Title: Protein content of human N/TERT keratinocytes (empty-vector control) grown on fibronectin (1 to 276 of 4694)

N/TERT is a human epidermal keratinocyte line immortalized with telomerase. Here it carries the empty retroviral vector pLXSN and serves as the control for cells expressing a papillomavirus oncoprotein. Pooled G418-selected cells were grown for 96 h on fibronectin-coated dishes before whole-cell lysates were analysed.

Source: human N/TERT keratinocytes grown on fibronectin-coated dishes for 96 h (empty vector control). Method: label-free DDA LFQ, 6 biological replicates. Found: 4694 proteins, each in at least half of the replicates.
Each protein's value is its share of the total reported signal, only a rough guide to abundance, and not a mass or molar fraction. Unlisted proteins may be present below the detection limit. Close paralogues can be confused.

ACTG1 (Actin, cytoplasmic 2): 1.8%; KRT14 (Keratin, type I cytoskeletal 14): 1.6%; KRT5 (Keratin, type II cytoskeletal 5): 1.4%; PLEC (Plectin): 1.3%; KRT6A (Keratin, type II cytoskeletal 6A): 1.2%; PKM (Pyruvate kinase PKM): 1.1%; MYH9 (Myosin-9): 1%; ANXA2/ANXA2P2 (Annexin A2): 0.99%; FLNB (Filamin-B): 0.97%; AHNAK (Neuroblast differentiation-associated protein AHNAK): 0.9%.
FASN (Fatty acid synthase): 0.89%; GAPDH (Glyceraldehyde-3-phosphate dehydrogenase): 0.84%; HSPA5 (Endoplasmic reticulum chaperone BiP): 0.79%; FLNA (Filamin-A): 0.77%; ENO1 (Alpha-enolase): 0.75%; HSP90AB1 (Heat shock protein HSP 90-beta): 0.73%; EEF1A1/EEF1A1P5 (Elongation factor 1-alpha 1): 0.7%; TUBB4B (Tubulin beta-4B chain): 0.67%; KRT17 (Keratin, type I cytoskeletal 17): 0.67%; EEF2 (Elongation factor 2): 0.64%.
HSPA8 (Heat shock cognate 71 kDa protein): 0.64%; HSP90B1 (Endoplasmin): 0.59%; ACTN4 (Alpha-actinin-4): 0.55%; PDIA3 (Protein disulfide-isomerase A3): 0.48%; TUBA1B (Tubulin alpha-1B chain): 0.46%; TKT (Transketolase): 0.44%; SFN (14-3-3 protein sigma): 0.43%; LDHA (L-lactate dehydrogenase A chain): 0.43%; ALDOA (Fructose-bisphosphate aldolase A): 0.41%; ACTN1 (Alpha-actinin-1): 0.37%.
CLTC (Clathrin heavy chain 1): 0.37%; LDHB (L-lactate dehydrogenase B chain): 0.34%; EZR (Ezrin): 0.34%; HSPD1 (60 kDa heat shock protein, mitochondrial): 0.34%; HSP90AA1 (Heat shock protein HSP 90-alpha): 0.33%; H4C1 (Histone H4): 0.33%; EIF4A1 (Eukaryotic initiation factor 4A-I): 0.32%; PRDX1 (Peroxiredoxin-1): 0.32%; GSTP1 (Glutathione S-transferase P): 0.32%; VCP (Transitional endoplasmic reticulum ATPase): 0.31%.
YWHAZ (14-3-3 protein zeta/delta): 0.31%; ANXA1 (Annexin A1): 0.3%; THBS1 (Thrombospondin-1): 0.3%; P4HB (Protein disulfide-isomerase): 0.3%; HNRNPA2B1 (Heterogeneous nuclear ribonucleoproteins A2/B1): 0.3%; PGK1 (Phosphoglycerate kinase 1): 0.3%; SERPINB5 (Serpin B5): 0.29%; PDIA4 (Protein disulfide-isomerase A4): 0.29%; DYNC1H1 (Cytoplasmic dynein 1 heavy chain 1): 0.29%; TPI1 (Triosephosphate isomerase): 0.28%.
DSP (Desmoplakin): 0.28%; LMNA (Prelamin-A/C): 0.28%; HNRNPA1 (Heterogeneous nuclear ribonucleoprotein A1): 0.27%; VIM (Vimentin): 0.27%; ATP5F1B (ATP synthase F(1) complex subunit beta, mitochondrial): 0.27%; CALR (Calreticulin): 0.26%; PPIA (Peptidyl-prolyl cis-trans isomerase A): 0.26%; PFN1 (Profilin-1): 0.25%; TUBA1C (Tubulin alpha-1C chain): 0.25%; H2BC21/H2BC3/H2BC17/… (Histone H2B type 2-E): 0.23%, detected in 3 of 6.
DKFZp686J1372 (Epididymis luminal protein 189): 0.23%; HSPB1 (Heat shock protein beta-1): 0.23%; CFL1 (Cofilin-1): 0.23%; H2AC20/H2AC18 (Histone H2A type 2-C): 0.23%; LGALS1 (Galectin-1): 0.23%; NPM1 (Nucleophosmin): 0.23%; FSCN1 (Fascin): 0.22%; S100A2 (Protein S100-A2): 0.22%; MSN (Moesin): 0.22%; CCT8 (T-complex protein 1 subunit theta): 0.22%.
NCL (Nucleolin): 0.21%; ATP5F1A (ATP synthase F(1) complex subunit alpha, mitochondrial): 0.21%; HNRNPK (Heterogeneous nuclear ribonucleoprotein K): 0.21%; KRT8 (Keratin, type II cytoskeletal 8): 0.21%; TAGLN2 (Transgelin-2): 0.2%; CAP1 (Adenylyl cyclase-associated protein 1): 0.2%; PPIB (Peptidyl-prolyl cis-trans isomerase B): 0.2%; HNRNPM (Heterogeneous nuclear ribonucleoprotein M): 0.2%; RACK1 (Small ribosomal subunit protein RACK1): 0.2%; IQGAP1 (Ras GTPase-activating-like protein IQGAP1): 0.19%.
CSE1L (Exportin-2): 0.19%; GPI (Glucose-6-phosphate isomerase): 0.19%; YWHAE (14-3-3 protein epsilon): 0.19%; PGAM1 (Phosphoglycerate mutase 1): 0.19%; ACLY (ATP-citrate synthase): 0.19%; RPS4X (Small ribosomal subunit protein eS4, X isoform): 0.19%; RPS3 (Small ribosomal subunit protein uS3): 0.19%; CLIC1 (Chloride intracellular channel protein 1): 0.18%; HNRNPU (Heterogeneous nuclear ribonucleoprotein U): 0.18%; SPTAN1 (Spectrin alpha chain, non-erythrocytic 1): 0.18%.
SLC3A2 (Amino acid transporter heavy chain SLC3A2): 0.18%; H3C15 (Histone H3.2): 0.18%; S100A6 (Protein S100-A6): 0.18%; RPSA (Small ribosomal subunit protein uS2): 0.17%; CCT2 (T-complex protein 1 subunit beta): 0.17%; CCT3 (T-complex protein 1 subunit gamma): 0.17%; UBA1 (Ubiquitin-like modifier-activating enzyme 1): 0.17%; HSPA9 (Stress-70 protein, mitochondrial): 0.17%; RPS27A (Ubiquitin-ribosomal protein eS31 fusion protein): 0.17%; ANXA5 (Annexin A5): 0.17%.
AHCY (Adenosylhomocysteinase): 0.17%; SPTBN1 (Spectrin beta chain, non-erythrocytic 1): 0.17%; PRKDC (DNA-dependent protein kinase catalytic subunit): 0.17%; MDH2 (Malate dehydrogenase, mitochondrial): 0.17%; HSPA1B/HSPA1A (Heat shock 70 kDa protein 1B): 0.16%; TLN1 (Talin-1): 0.16%; CCT5 (T-complex protein 1 subunit epsilon): 0.16%; XRCC5 (X-ray repair cross-complementing protein 5): 0.16%; PTBP1 (Polypyrimidine tract-binding protein 1): 0.16%; CCT4 (T-complex protein 1 subunit delta): 0.16%.
GANAB (Neutral alpha-glucosidase AB): 0.16%; RPL3 (Large ribosomal subunit protein uL3): 0.16%; KRT18 (Keratin, type I cytoskeletal 18): 0.15%; RPL4 (Large ribosomal subunit protein uL4): 0.15%; RPLP0/RPLP0P6 (Large ribosomal subunit protein uL10): 0.15%; GDI2 (Rab GDP dissociation inhibitor beta): 0.15%; NME1-NME2 (Nucleoside diphosphate kinase): 0.15%, detected in 3 of 6; PDIA6 (Protein disulfide-isomerase A6): 0.15%; TCP1 (T-complex protein 1 subunit alpha): 0.15%; SND1 (Staphylococcal nuclease domain-containing protein 1): 0.14%.
EIF5A/EIF5AL1 (Eukaryotic translation initiation factor 5A-1): 0.14%; ACAT2 (Acetyl-CoA acetyltransferase, cytosolic): 0.14%; STIP1 (Stress-induced-phosphoprotein 1): 0.14%; HYOU1 (Hypoxia up-regulated protein 1): 0.14%; HNRNPC (Heterogeneous nuclear ribonucleoprotein C): 0.14%; PABPC1 (Polyadenylate-binding protein 1): 0.14%; RPS3A (Small ribosomal subunit protein eS1): 0.14%; PRDX6 (Peroxiredoxin-6): 0.14%; RPL7A (Large ribosomal subunit protein eL8): 0.14%; KPNB1 (Importin subunit beta-1): 0.14%.
PCBP1 (Poly(rC)-binding protein 1): 0.14%; CCT6A (T-complex protein 1 subunit zeta): 0.13%; RPL6 (Large ribosomal subunit protein eL6): 0.13%; XRCC6 (X-ray repair cross-complementing protein 6): 0.13%; RPN1 (Dolichyl-diphosphooligosaccharide--protein glycosyltransferase subunit 1): 0.13%; TUBB (Tubulin beta chain): 0.13%; TUBB6 (Tubulin beta-6 chain): 0.13%; EEF1G (Elongation factor 1-gamma): 0.13%; EPRS1 (Bifunctional glutamate/proline--tRNA ligase): 0.13%; RPL15 (Large ribosomal subunit protein eL15): 0.13%.
RPS2 (Small ribosomal subunit protein uS5): 0.13%; RPL7 (Large ribosomal subunit protein uL30): 0.13%; RPL5 (Large ribosomal subunit protein uL18): 0.13%; WDR1 (WD repeat-containing protein 1): 0.13%; H1-2/H1-4 (Histone H1.2): 0.12%; CALM3/CALM2/CALM1 (Calmodulin-3): 0.12%; HSPA4 (Heat shock 70 kDa protein 4): 0.12%; PYGB (Glycogen phosphorylase, brain form): 0.12%; NME2 (Nucleoside diphosphate kinase B): 0.12%, detected in 3 of 6; H2BC14/H2BC15/H2BC9/… (Histone H2B type 1-M): 0.12%, detected in 3 of 6.
HNRNPA3 (Heterogeneous nuclear ribonucleoprotein A3): 0.12%; RAN (GTP-binding nuclear protein Ran): 0.12%; CANX (Calnexin): 0.12%; EIF3A (Eukaryotic translation initiation factor 3 subunit A): 0.12%; DHX9 (ATP-dependent RNA helicase A): 0.12%; DDX5 (Probable ATP-dependent RNA helicase DDX5): 0.12%; RPLP2 (Large ribosomal subunit protein P2): 0.12%; YWHAB (14-3-3 protein beta/alpha): 0.12%; SFPQ (Splicing factor, proline- and glutamine-rich): 0.12%; HNRNPH1 (Heterogeneous nuclear ribonucleoprotein H): 0.12%.
S100A10 (Protein S100-A10): 0.12%; EEF1D (Elongation factor 1-delta): 0.12%; PFKP (ATP-dependent 6-phosphofructokinase, platelet type): 0.12%; RPL10A (Large ribosomal subunit protein uL1): 0.12%; PGD (6-phosphogluconate dehydrogenase, decarboxylating): 0.11%; ANXA6 (Annexin A6): 0.11%; PA2G4 (Proliferation-associated protein 2G4): 0.11%; S100A11 (Protein S100-A11): 0.11%; ATIC (Bifunctional purine biosynthesis protein ATIC): 0.11%; TUFM (Elongation factor Tu, mitochondrial): 0.11%.
TXN (Thioredoxin): 0.11%; EIF4G1 (Eukaryotic translation initiation factor 4 gamma 1): 0.11%; RPS7 (Small ribosomal subunit protein eS7): 0.11%; RPS8 (Small ribosomal subunit protein eS8): 0.11%; SERPINH1 (Serpin H1): 0.11%; GART (Trifunctional purine biosynthetic protein adenosine-3): 0.11%; G6PD (Glucose-6-phosphate 1-dehydrogenase): 0.11%; RPS11 (Small ribosomal subunit protein uS17): 0.11%; PARK7 (Parkinson disease protein 7): 0.11%; RPL8 (Large ribosomal subunit protein uL2): 0.11%.
CCT7 (T-complex protein 1 subunit eta): 0.11%; PLS3 (Plastin-3): 0.11%; RPL12 (Large ribosomal subunit protein uL11): 0.11%; ILF3 (Interleukin enhancer-binding factor 3): 0.11%; PYGL (Glycogen phosphorylase, liver form): 0.1%; RPS18 (Small ribosomal subunit protein uS13): 0.1%; MYL6 (Myosin light polypeptide 6): 0.1%; ITGB4 (Integrin beta-4): 0.1%; RPL10/RPL10L (Large ribosomal subunit protein uL16): 0.1%; RPS16 (Small ribosomal subunit protein uS9): 0.1%.
VCL (Vinculin): 0.1%; MTHFD1 (C-1-tetrahydrofolate synthase, cytoplasmic): 0.1%; PPP2R1A (Serine/threonine-protein phosphatase 2A 65 kDa regulatory subunit A alpha isoform): 0.1%; SET/SETSIP (Protein SET): 0.1%; MAP4 (Microtubule-associated protein 4): 0.1%; COPA (Coatomer subunit alpha): 0.1%; RPS19 (Small ribosomal subunit protein eS19): 0.1%; HNRNPL (Heterogeneous nuclear ribonucleoprotein L): 0.1%; PSMD2 (26S proteasome non-ATPase regulatory subunit 2): 0.1%; LAMB3 (Laminin subunit beta-3): 0.1%.
RPS5 (Small ribosomal subunit protein uS7): 0.099%; CAND1 (Cullin-associated NEDD8-dissociated protein 1): 0.098%; LIMA1 (LIM domain and actin-binding protein 1): 0.098%; RPS9 (Small ribosomal subunit protein uS4): 0.097%; ANXA8 (Annexin A8): 0.097%; TARS1 (Threonine--tRNA ligase 1, cytoplasmic): 0.097%; LRPPRC (Leucine-rich PPR motif-containing protein, mitochondrial): 0.095%; RPL32 (Large ribosomal subunit protein eL32): 0.095%; IMPDH2 (Inosine-5'-monophosphate dehydrogenase 2): 0.095%; PDLIM1 (PDZ and LIM domain protein 1): 0.094%.
MX1 (Interferon-induced GTP-binding protein Mx1): 0.094%, detected in 3 of 6; ATP1A1 (Sodium/potassium-transporting ATPase subunit alpha-1): 0.093%; COPB1 (Coatomer subunit beta): 0.093%; DDX39B (Spliceosome RNA helicase DDX39B): 0.092%; TRIM28 (Transcription intermediary factor 1-beta): 0.092%; LTA4H (Leukotriene A-4 hydrolase): 0.092%; RPL13 (Large ribosomal subunit protein eL13): 0.091%; CAD (Multifunctional protein CAD): 0.091%; RPL18 (Large ribosomal subunit protein eL18): 0.091%; RPS12 (Small ribosomal subunit protein eS12): 0.091%.
ARF1 (ADP-ribosylation factor 1): 0.09%; SLC25A6 (ADP/ATP translocase 3): 0.09%; SHMT2 (Serine hydroxymethyltransferase, mitochondrial): 0.09%; NONO (Non-POU domain-containing octamer-binding protein): 0.09%; ALDH1A3 (Retinaldehyde dehydrogenase 3): 0.089%; YWHAG (14-3-3 protein gamma): 0.088%; HNRNPD (Heterogeneous nuclear ribonucleoprotein D0): 0.087%; SYNCRIP (Heterogeneous nuclear ribonucleoprotein Q): 0.087%; HSPH1 (Heat shock protein 105 kDa): 0.087%; IPO5 (Importin-5): 0.086%.
MATR3 (Matrin-3): 0.085%; RNH1 (Ribonuclease inhibitor): 0.085%; RPS6 (Small ribosomal subunit protein eS6): 0.085%; GARS1 (Glycine--tRNA ligase): 0.084%; SERBP1 (SERPINE1 mRNA-binding protein 1): 0.083%; PPP1CB (Serine/threonine-protein phosphatase PP1-beta catalytic subunit): 0.083%; MIF (Macrophage migration inhibitory factor): 0.083%; RUVBL1 (RuvB-like 1): 0.082%; YWHAQ (14-3-3 protein theta): 0.082%; RPL26 (Large ribosomal subunit protein uL24): 0.082%.
ANXA3 (Annexin A3): 0.082%; MDH1 (Malate dehydrogenase, cytoplasmic): 0.081%; FABP5 (Fatty acid-binding protein 5): 0.081%; ACTR3 (Actin-related protein 3): 0.08%; PEBP1 (Phosphatidylethanolamine-binding protein 1): 0.08%; PDCD6IP (Programmed cell death 6-interacting protein): 0.08%; AARS1 (Alanine--tRNA ligase, cytoplasmic): 0.08%; ARHGDIA (Rho GDP-dissociation inhibitor 1): 0.079%; MYO1B (Unconventional myosin-Ib): 0.079%; DDX21 (Nucleolar RNA helicase 2): 0.079%.
GCN1 (Stalled ribosome sensor GCN1): 0.079%; LAMC2 (Laminin subunit gamma-2): 0.079%; CKAP4 (Cytoskeleton-associated protein 4): 0.079%; TPM4 (Tropomyosin alpha-4 chain): 0.079%; KARS1 (Lysine--tRNA ligase): 0.078%; CTNNA1 (Catenin alpha-1): 0.078%; COPG1 (Coatomer subunit gamma-1): 0.078%; HADHA (Trifunctional enzyme subunit alpha, mitochondrial): 0.078%; ATP2A2 (Sarcoplasmic/endoplasmic reticulum calcium ATPase 2): 0.078%; RARS1 (Arginine--tRNA ligase, cytoplasmic): 0.077%.
RPL23A (Large ribosomal subunit protein uL23): 0.076%; RPS15 (Small ribosomal subunit protein uS19): 0.076%; LAMA3 (Laminin subunit alpha-3): 0.076%; TPT1 (Translationally-controlled tumor protein): 0.076%; RPL23 (Large ribosomal subunit protein uL14): 0.075%; RPS14 (Small ribosomal subunit protein uS11): 0.075%; VDAC1 (Non-selective voltage-gated ion channel VDAC1): 0.075%; PPA1 (Inorganic pyrophosphatase): 0.075%; PAICS (Bifunctional phosphoribosylaminoimidazole carboxylase/phosphoribosylaminoimidazole succinocarboxamide synthetase): 0.075%; HMGCS1 (Hydroxymethylglutaryl-CoA synthase, cytoplasmic): 0.075%.
RPL11 (Large ribosomal subunit protein uL5): 0.075%; RPL18A (Large ribosomal subunit protein eL20): 0.073%; PHB1 (Prohibitin 1): 0.073%; DDX3X (ATP-dependent RNA helicase DDX3X): 0.073%; FKBP4 (Peptidyl-prolyl cis-trans isomerase FKBP4): 0.073%; IARS1 (Isoleucine--tRNA ligase, cytoplasmic): 0.073%.

The most abundant proteins include the basal-layer keratin pair KRT5 and KRT14, together with KRT6A and KRT17, which are typical of proliferating keratinocytes in culture. Cytoskeletal and junction proteins such as plectin, desmoplakin and filamins sit alongside glycolytic enzymes and chaperones. The six replicates are repeat cultures of one pooled transduced population from two experiments, not independent transductions.